# Semi-polar metabolites in liver of sham-operated mice (negative-ion LC-MS)

Sham-operated mice, the controls for the cecal ligation and puncture sepsis model, were given saline, imipenem/cilastatin and a drinking-water gavage. The liver was collected 24 hours later after perfusion with cold PBS. Methanol–water extracts were analysed by reversed-phase LC-MS in negative-ion mode, which favours organic acids, sugars and sugar phosphates.

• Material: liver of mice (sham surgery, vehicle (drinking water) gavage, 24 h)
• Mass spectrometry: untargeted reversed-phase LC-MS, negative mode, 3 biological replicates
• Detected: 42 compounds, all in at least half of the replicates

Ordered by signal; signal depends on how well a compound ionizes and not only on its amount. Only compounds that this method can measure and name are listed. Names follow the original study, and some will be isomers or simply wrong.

1. Galactonic acid or Gluconic acid
2. Lactic acid
3. Hexose
4. Glutathione disulfide
5. Taurine
6. Glutamic acid or N-Methylaspartic acid
7. Uridine
8. Xanthosine
9. Pantothenic acid
10. Xanthine
11. Malic acid
12. Aspartic acid
13. Glucose 6-phosphate
14. Threonine
15. Isocitric acid
16. Serine
17. Glucuronic acid
18. N-Glycolylneuraminic acid
19. Phenylalanine
20. Pentose
21. Allantoin
22. Leucylalanine
23. Gulonic acid gamma-lactone
24. Ribulose 5-phosphate
25. Glycylleucine
26. Thymidine
27. Uracil
28. Hippuric acid
29. cis-Aconitic acid
30. 2-Aminobutyric acid or N,N-Dimethylglycine
31. Uric acid
32. 2-Aminoadipic acid
33. Threonic acid
34. N-Acetylglucosamine
35. Mucic acid
36. N-Acetylneuraminic acid
37. Gluconolactone
38. N-Acetylalanine
39. ADP-ribose
40. Fumaric acid
41. Deoxyuridine
42. Itaconic acid

Lactic acid, hexoses, sugar acids and taurine are among the strongest signals, together with glycolytic and citric acid cycle intermediates such as glucose 6-phosphate, malic and isocitric acid. Glutathione disulfide ranks high, and some of it may come from oxidation of reduced glutathione during extraction.